**DLX3, Homeobox protein DLX-3 in Homo sapiens**

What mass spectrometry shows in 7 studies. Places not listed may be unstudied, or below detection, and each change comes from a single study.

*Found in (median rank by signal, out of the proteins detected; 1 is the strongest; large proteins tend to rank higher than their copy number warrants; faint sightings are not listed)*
• BeWo b30 cells [rank 2300 of 3300 (1 study)]
• cervical squamous cell carcinoma cells [rank 4300 of 6300 (1 study)]

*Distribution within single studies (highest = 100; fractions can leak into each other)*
• SK-BR-3 cells 100, LCC2 cells 50, MCF7 cells 45, HCC1569 cells 32, down to BT-549 cells 23
• HCC1419 cells 100, T47D cells 69, BT-20 cells 62, SUM149PT cells 49, down to CAL-51 cells 22

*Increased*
• embryoid bodies differentiated from human HS980 embryonic stem cells vs human HS980 embryonic stem cells | embryoid body differentiation vs undifferentiated stem cells | 3.1-fold (n=3)

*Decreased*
• human 22Rv1 prostate cancer cells vs human RWPE-1 benign prostate epithelial cells | 22Rv1 prostate cancer cells vs benign RWPE-1 cells, both in MEM | quantified only in RWPE-1 MEM (n=3)
• human LNCaP prostate cancer cells vs human RWPE-1 benign prostate epithelial cells | LNCaP prostate cancer cells vs benign RWPE-1 cells, both in MEM | quantified only in RWPE-1 MEM (n=3)
• human PC3 prostate cancer cells vs human RWPE-1 benign prostate epithelial cells | PC3 prostate cancer cells vs benign RWPE-1 cells, both in MEM | quantified only in RWPE-1 MEM (n=3)
• human RWPE-1 benign prostate epithelial cells | KSFM vs MEM culture medium in RWPE-1 cells | 1.5-fold (n=3)
• trophoblast organoids derived from human trophoblast stem cells | BAP1 overexpression vs control | 1.6-fold (n=3)

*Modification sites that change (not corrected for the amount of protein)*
• S209 phosphorylation (O60479): human BT-474 cells | 10% serum (10 min) vs untreated | 1.6-fold lower (n=4)
• S21 phosphorylation (O60479): human HaCaT cells | 10% serum (10 min) vs untreated | 2.2-fold higher (n=4)